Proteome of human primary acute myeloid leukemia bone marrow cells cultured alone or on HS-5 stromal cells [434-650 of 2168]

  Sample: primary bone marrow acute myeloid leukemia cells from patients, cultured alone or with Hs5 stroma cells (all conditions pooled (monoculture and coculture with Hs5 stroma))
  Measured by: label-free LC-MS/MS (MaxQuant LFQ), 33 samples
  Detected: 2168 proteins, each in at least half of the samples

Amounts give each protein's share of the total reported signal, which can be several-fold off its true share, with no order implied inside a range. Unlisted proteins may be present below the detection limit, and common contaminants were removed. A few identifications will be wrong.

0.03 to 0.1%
{"gene_name": "ABHD14B", "protein": "Putative protein-lysine deacylase ABHD14B"}
{"gene_name": "ACADM", "protein": "Medium-chain specific acyl-CoA dehydrogenase, mitochondrial"}
{"gene_name": "ALDH9A1", "protein": "4-trimethylaminobutyraldehyde dehydrogenase"}
{"gene_name": "ANP32E", "protein": "Acidic leucine-rich nuclear phosphoprotein 32 family member E"}
{"gene_name": "ANXA4", "protein": "Annexin A4"}
{"gene_name": "ARHGAP1", "protein": "Rho GTPase-activating protein 1"}
{"gene_name": "ARHGDIA", "protein": "Rho GDP-dissociation inhibitor 1"}
{"gene_name": "BLVRB", "protein": "Flavin reductase (NADPH)"}
{"gene_name": "CACYBP", "protein": "Calcyclin-binding protein"}
{"gene_name": "CAPN1", "protein": "Calpain-1 catalytic subunit"}
{"gene_name": "CAPNS1", "protein": "Calpain small subunit 1"}
{"gene_name": "CNDP2", "protein": "Cytosolic non-specific dipeptidase"}
{"gene_name": "CNN2", "protein": "Calponin-2"}
{"gene_name": "COPB1", "protein": "Coatomer subunit beta"}
{"gene_name": "COPB2", "protein": "Coatomer subunit beta'"}
{"gene_name": "CPNE1", "protein": "Copine-1"}
{"gene_name": "DAZAP1", "protein": "DAZ-associated protein 1"}
{"gene_name": "DDT/DDTL", "protein": "D-dopachrome decarboxylase"}
{"gene_name": "DDX39B", "protein": "Spliceosome RNA helicase DDX39B"}
{"gene_name": "DECR1", "protein": "2,4-dienoyl-CoA reductase [(3E)-enoyl-CoA-producing], mitochondrial"}
{"gene_name": "DEK", "protein": "Protein DEK"}
{"gene_name": "DLST", "protein": "Dihydrolipoyllysine-residue succinyltransferase component of 2-oxoglutarate dehydrogenase complex, mitochondrial"}
{"gene_name": "EFHD2", "protein": "EF-hand domain-containing protein D2"}
{"gene_name": "EIF3F", "protein": "Eukaryotic translation initiation factor 3 subunit F"}
{"gene_name": "ELOC", "protein": "Elongin-C"}
{"gene_name": "ERP44", "protein": "Endoplasmic reticulum resident protein 44"}
{"gene_name": "FARSB", "protein": "Phenylalanine--tRNA ligase beta subunit"}
{"gene_name": "FKBP1A", "protein": "Peptidyl-prolyl cis-trans isomerase FKBP1A"}
{"gene_name": "FTH1", "protein": "Ferritin heavy chain"}
{"gene_name": "FUS", "protein": "RNA-binding protein FUS"}
{"gene_name": "G3BP1", "protein": "Ras GTPase-activating protein-binding protein 1"}
{"gene_name": "GLOD4", "protein": "Glyoxalase domain-containing protein 4"}
{"gene_name": "GSR", "protein": "Glutathione reductase, mitochondrial"}
{"gene_name": "HK1", "protein": "Hexokinase-1"}
{"gene_name": "HNRNPUL1", "protein": "Heterogeneous nuclear ribonucleoprotein U-like protein 1"}
{"gene_name": "HSPH1", "protein": "Heat shock protein 105 kDa"}
{"gene_name": "IDH3A", "protein": "Isocitrate dehydrogenase [NAD] subunit alpha, mitochondrial"}
{"gene_name": "IPO5", "protein": "Importin-5"}
{"gene_name": "KARS1", "protein": "Lysine--tRNA ligase"}
{"gene_name": "KHDRBS1", "protein": "KH domain-containing, RNA-binding, signal transduction-associated protein 1"}
{"gene_name": "LGALS3", "protein": "Galectin-3"}
{"gene_name": "LRRC59", "protein": "Leucine-rich repeat-containing protein 59"}
{"gene_name": "LUC7L2", "protein": "Putative RNA-binding protein Luc7-like 2"}
{"gene_name": "MAT2A", "protein": "S-adenosylmethionine synthase isoform type-2"}
{"gene_name": "NAGK", "protein": "N-acetyl-D-glucosamine kinase"}
{"gene_name": "NHERF1", "protein": "Na(+)/H(+) exchange regulatory cofactor NHE-RF1"}
{"gene_name": "NPC2", "protein": "NPC intracellular cholesterol transporter 2"}
{"gene_name": "NPEPPS", "protein": "Puromycin-sensitive aminopeptidase"}
{"gene_name": "NUCB2", "protein": "Nucleobindin-2"}
{"gene_name": "NUDC", "protein": "Nuclear migration protein nudC"}
{"gene_name": "NUP205", "protein": "Nuclear pore complex protein Nup205"}
{"gene_name": "OLA1", "protein": "Obg-like ATPase 1"}
{"gene_name": "OSTF1", "protein": "Osteoclast-stimulating factor 1"}
{"gene_name": "OTUB1", "protein": "Ubiquitin thioesterase OTUB1"}
{"gene_name": "PDCD4", "protein": "Programmed cell death protein 4"}
{"gene_name": "PFKL", "protein": "ATP-dependent 6-phosphofructokinase, liver type"}
{"gene_name": "PGLS", "protein": "6-phosphogluconolactonase"}
{"gene_name": "PITRM1", "protein": "Presequence protease, mitochondrial"}
{"gene_name": "PPP1R12A", "protein": "Protein phosphatase 1 regulatory subunit 12A"}
{"gene_name": "PRMT1", "protein": "Protein arginine N-methyltransferase 1"}
{"gene_name": "PRPF8", "protein": "Pre-mRNA-processing-splicing factor 8"}
{"gene_name": "PSMB2", "protein": "Proteasome subunit beta type-2"}
{"gene_name": "PSMB4", "protein": "Proteasome subunit beta type-4"}
{"gene_name": "PSMC3", "protein": "26S proteasome regulatory subunit 6A"}
{"gene_name": "PSMC4", "protein": "26S proteasome regulatory subunit 6B"}
{"gene_name": "PSMC6", "protein": "26S proteasome regulatory subunit 10B"}
{"gene_name": "PSPC1", "protein": "Paraspeckle component 1"}
{"gene_name": "PUF60", "protein": "Poly(U)-binding-splicing factor PUF60"}
{"gene_name": "PYGL", "protein": "Glycogen phosphorylase, liver form"}
{"gene_name": "RAB11B/RAB11A", "protein": "Ras-related protein Rab-11B"}
{"gene_name": "RANGAP1", "protein": "Ran GTPase-activating protein 1"}
{"gene_name": "RNASE2", "protein": "Non-secretory ribonuclease"}
{"gene_name": "RNPEP", "protein": "Aminopeptidase B"}
{"gene_name": "RPL22", "protein": "Large ribosomal subunit protein eL22"}
{"gene_name": "RPL23", "protein": "Large ribosomal subunit protein uL14"}
{"gene_name": "RPL23A", "protein": "Large ribosomal subunit protein uL23"}
{"gene_name": "RPL27", "protein": "Large ribosomal subunit protein eL27"}
{"gene_name": "RPL27A", "protein": "Large ribosomal subunit protein uL15"}
{"gene_name": "RPL31", "protein": "Large ribosomal subunit protein eL31"}
{"gene_name": "RPN2", "protein": "Dolichyl-diphosphooligosaccharide--protein glycosyltransferase subunit 2"}
{"gene_name": "RPS28", "protein": "Small ribosomal subunit protein eS28"}
{"gene_name": "RRBP1", "protein": "Ribosome-binding protein 1"}
{"gene_name": "SCP2", "protein": "Sterol carrier protein 2"}
{"gene_name": "SF3A3", "protein": "Splicing factor 3A subunit 3"}
{"gene_name": "SF3B1", "protein": "Splicing factor 3B subunit 1"}
{"gene_name": "SMC1A", "protein": "Structural maintenance of chromosomes protein 1A"}
{"gene_name": "SMC3", "protein": "Structural maintenance of chromosomes protein 3"}
{"gene_name": "SNRNP70", "protein": "U1 small nuclear ribonucleoprotein 70 kDa"}
{"gene_name": "SNRPD3", "protein": "Small nuclear ribonucleoprotein Sm D3"}
{"gene_name": "SNU13", "protein": "NHP2-like protein 1"}
{"gene_name": "SNX2", "protein": "Sorting nexin-2"}
{"gene_name": "SRI", "protein": "Sorcin"}
{"gene_name": "SRRT", "protein": "Serrate RNA effector molecule homolog"}
{"gene_name": "SUCLG1", "protein": "Succinate--CoA ligase [ADP/GDP-forming] subunit alpha, mitochondrial"}
{"gene_name": "TBCA", "protein": "Tubulin-specific chaperone A"}
{"gene_name": "THRAP3", "protein": "Thyroid hormone receptor-associated protein 3"}
{"gene_name": "TMED10", "protein": "Transmembrane emp24 domain-containing protein 10"}
{"gene_name": "TOP2B", "protein": "DNA topoisomerase 2-beta"}
{"gene_name": "TXNRD1", "protein": "Thioredoxin reductase 1, cytoplasmic"}
{"gene_name": "TYMP", "protein": "Thymidine phosphorylase"}
{"gene_name": "U2AF2", "protein": "Splicing factor U2AF 65 kDa subunit"}
{"gene_name": "UBE2L3", "protein": "Ubiquitin-conjugating enzyme E2 L3"}
{"gene_name": "UQCRFS1/UQCRFS1P1", "protein": "Cytochrome b-c1 complex subunit Rieske, mitochondrial"}
{"gene_name": "VPS29", "protein": "Vacuolar protein sorting-associated protein 29"}
{"gene_name": "YARS1", "protein": "Tyrosine--tRNA ligase, cytoplasmic"}

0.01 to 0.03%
{"gene": "AARS1", "protein": "Alanine--tRNA ligase, cytoplasmic"}
{"gene": "ACAP2", "protein": "Arf-GAP with coiled-coil, ANK repeat and PH domain-containing protein 2"}
{"gene": "ACIN1", "protein": "Apoptotic chromatin condensation inducer in the nucleus"}
{"gene": "ACSL1", "protein": "Long-chain-fatty-acid--CoA ligase 1"}
{"gene": "AKR7A2", "protein": "Aflatoxin B1 aldehyde reductase member 2"}
{"gene": "APEH", "protein": "Acylamino-acid-releasing enzyme"}
{"gene": "ARHGEF1", "protein": "Rho guanine nucleotide exchange factor 1"}
{"gene": "ATP5PB", "protein": "ATP synthase peripheral stalk subunit b, mitochondrial"}
{"gene": "BCLAF1", "protein": "Bcl-2-associated transcription factor 1"}
{"gene": "BUB3", "protein": "Mitotic checkpoint protein BUB3"}
{"gene": "BZW1", "protein": "eIF5-mimic protein 2"}
{"gene": "CBX3", "protein": "Chromobox protein homolog 3"}
{"gene": "CDC37", "protein": "Hsp90 co-chaperone Cdc37"}
{"gene": "CELF2", "protein": "CUGBP Elav-like family member 2"}
{"gene": "CKAP4", "protein": "Cytoskeleton-associated protein 4"}
{"gene": "CLTA", "protein": "Clathrin light chain A"}
{"gene": "COPG1", "protein": "Coatomer subunit gamma-1"}
{"gene": "COPS4", "protein": "COP9 signalosome complex subunit 4"}
{"gene": "COX7A2", "protein": "Cytochrome c oxidase subunit 7A2, mitochondrial"}
{"gene": "CPSF6", "protein": "Cleavage and polyadenylation specificity factor subunit 6"}
{"gene": "CSDE1", "protein": "Cold shock domain-containing protein E1"}
{"gene": "CYC1", "protein": "Cytochrome c1, heme protein, mitochondrial"}
{"gene": "DCTN2", "protein": "Dynactin subunit 2"}
{"gene": "DDX3X", "protein": "ATP-dependent RNA helicase DDX3X"}
{"gene": "DDX6", "protein": "Probable ATP-dependent RNA helicase DDX6"}
{"gene": "DIAPH1", "protein": "Protein diaphanous homolog 1"}
{"gene": "DLAT", "protein": "Dihydrolipoyllysine-residue acetyltransferase component of pyruvate dehydrogenase complex, mitochondrial"}
{"gene": "DNM1L", "protein": "Dynamin-1-like protein"}
{"gene": "DPP7", "protein": "Dipeptidyl peptidase 2"}
{"gene": "DTYMK", "protein": "Thymidylate kinase"}
{"gene": "EEF1B2", "protein": "Elongation factor 1-beta"}
{"gene": "EIF2S1", "protein": "Eukaryotic translation initiation factor 2 subunit 1"}
{"gene": "EIF3K", "protein": "Eukaryotic translation initiation factor 3 subunit K"}
{"gene": "EIF3L", "protein": "Eukaryotic translation initiation factor 3 subunit L"}
{"gene": "EIF4B", "protein": "Eukaryotic translation initiation factor 4B"}
{"gene": "EIF5", "protein": "Eukaryotic translation initiation factor 5"}
{"gene": "EIF6", "protein": "Eukaryotic translation initiation factor 6"}
{"gene": "ESYT1", "protein": "Extended synaptotagmin-1"}
{"gene": "F13A1", "protein": "Coagulation factor XIII A chain"}
{"gene": "FDPS", "protein": "Farnesyl pyrophosphate synthase"}
{"gene": "FH", "protein": "Fumarate hydratase, mitochondrial"}
{"gene": "GARS1", "protein": "Glycine--tRNA ligase"}
{"gene": "GCA", "protein": "Grancalcin"}
{"gene": "GGH", "protein": "Gamma-glutamyl hydrolase"}
{"gene": "GMFG", "protein": "Glia maturation factor gamma"}
{"gene": "GMPS", "protein": "GMP synthase [glutamine-hydrolyzing]"}
{"gene": "GNAI2", "protein": "Guanine nucleotide-binding protein G(i) subunit alpha-2"}
{"gene": "GRHPR", "protein": "Glyoxylate reductase/hydroxypyruvate reductase"}
{"gene": "GSS", "protein": "Glutathione synthetase"}
{"gene": "GTF2I", "protein": "General transcription factor II-I"}
{"gene": "H1-0", "protein": "Histone H1.0"}
{"gene": "HMGN2", "protein": "Non-histone chromosomal protein HMG-17"}
{"gene": "HNRNPA3", "protein": "Heterogeneous nuclear ribonucleoprotein A3"}
{"gene": "HPRT1", "protein": "Hypoxanthine-guanine phosphoribosyltransferase"}
{"gene": "HSPB1", "protein": "Heat shock protein beta-1"}
{"gene": "IVD", "protein": "Isovaleryl-CoA dehydrogenase, mitochondrial"}
{"gene": "LAMP1", "protein": "Lysosome-associated membrane glycoprotein 1"}
{"gene": "ME2", "protein": "NAD-dependent malic enzyme, mitochondrial"}
{"gene": "MPST", "protein": "3-mercaptopyruvate sulfurtransferase"}
{"gene": "MYDGF", "protein": "Myeloid-derived growth factor"}
{"gene": "MYL12A/MYL12B", "protein": "Myosin regulatory light chain 12A"}
{"gene": "MYO18A", "protein": "Unconventional myosin-XVIIIa"}
{"gene": "NAPA", "protein": "Alpha-soluble NSF attachment protein"}
{"gene": "NDUFAB1", "protein": "Acyl carrier protein, mitochondrial"}
{"gene": "NIPSNAP3A", "protein": "Protein NipSnap homolog 3A"}
{"gene": "NOP58", "protein": "Nucleolar protein 58"}
{"gene": "NSF", "protein": "Vesicle-fusing ATPase"}
{"gene": "NUDT21", "protein": "Cleavage and polyadenylation specificity factor subunit 5"}
{"gene": "PABPN1/BCL2L2", "protein": "Polyadenylate-binding protein 2"}
{"gene": "PAK2", "protein": "Serine/threonine-protein kinase PAK 2"}
{"gene": "PCMT1", "protein": "Protein-L-isoaspartate(D-aspartate) O-methyltransferase"}
{"gene": "PDHA1", "protein": "Pyruvate dehydrogenase E1 component subunit alpha, somatic form, mitochondrial"}
{"gene": "PDLIM1", "protein": "PDZ and LIM domain protein 1"}
{"gene": "PFKP", "protein": "ATP-dependent 6-phosphofructokinase, platelet type"}
{"gene": "PLEK", "protein": "Pleckstrin"}
{"gene": "PPA1", "protein": "Inorganic pyrophosphatase"}
{"gene": "PPA2", "protein": "Inorganic pyrophosphatase 2, mitochondrial"}
{"gene": "PPP1R7", "protein": "Protein phosphatase 1 regulatory subunit 7"}
{"gene": "PRDX4", "protein": "Peroxiredoxin-4"}
{"gene": "PSMA2", "protein": "Proteasome subunit alpha type-2"}
{"gene": "PSMB3", "protein": "Proteasome subunit beta type-3"}
{"gene": "PSMB6", "protein": "Proteasome subunit beta type-6"}
{"gene": "PSMC1", "protein": "26S proteasome regulatory subunit 4"}
{"gene": "PSMC5", "protein": "26S proteasome regulatory subunit 8"}
{"gene": "PSMD1", "protein": "26S proteasome non-ATPase regulatory subunit 1"}
{"gene": "PSMD5", "protein": "26S proteasome non-ATPase regulatory subunit 5"}
{"gene": "PTPRC", "protein": "Receptor-type tyrosine-protein phosphatase C"}
{"gene": "RAD23B", "protein": "UV excision repair protein RAD23 homolog B"}
{"gene": "RARS1", "protein": "Arginine--tRNA ligase, cytoplasmic"}
{"gene": "RPA2", "protein": "Replication protein A 32 kDa subunit"}
{"gene": "RPL34", "protein": "Large ribosomal subunit protein eL34"}
{"gene": "RPS10", "protein": "Small ribosomal subunit protein eS10"}
{"gene": "RPS26/RPS26P11", "protein": "Small ribosomal subunit protein eS26"}
{"gene": "SEC31A", "protein": "Protein transport protein Sec31A"}
{"gene": "SEPTIN9", "protein": "Septin-9"}
{"gene": "SERPINB6", "protein": "Serpin B6"}
{"gene": "SNRPD1", "protein": "Small nuclear ribonucleoprotein Sm D1"}
{"gene": "SNRPF", "protein": "Small nuclear ribonucleoprotein F"}
{"gene": "SOD1", "protein": "Superoxide dismutase [Cu-Zn]"}
{"gene": "SRP72", "protein": "Signal recognition particle subunit SRP72"}
{"gene": "SRRM2", "protein": "Serine/arginine repetitive matrix protein 2"}
{"gene": "SSRP1", "protein": "FACT complex subunit SSRP1"}
{"gene": "STRAP", "protein": "Serine-threonine kinase receptor-associated protein"}
{"gene": "SUCLG2", "protein": "Succinate--CoA ligase [GDP-forming] subunit beta, mitochondrial"}
{"gene": "TARDBP", "protein": "TAR DNA-binding protein 43"}
{"gene": "TARS1", "protein": "Threonine--tRNA ligase 1, cytoplasmic"}
{"gene": "TOP1", "protein": "DNA topoisomerase 1"}
{"gene": "TPP2", "protein": "Tripeptidyl-peptidase 2"}
{"gene": "USP5", "protein": "Ubiquitin carboxyl-terminal hydrolase 5"}
{"gene": "VAMP8", "protein": "Vesicle-associated membrane protein 8"}
{"gene": "VASP", "protein": "Vasodilator-stimulated phosphoprotein"}
{"gene": "XPO1", "protein": "Exportin-1"}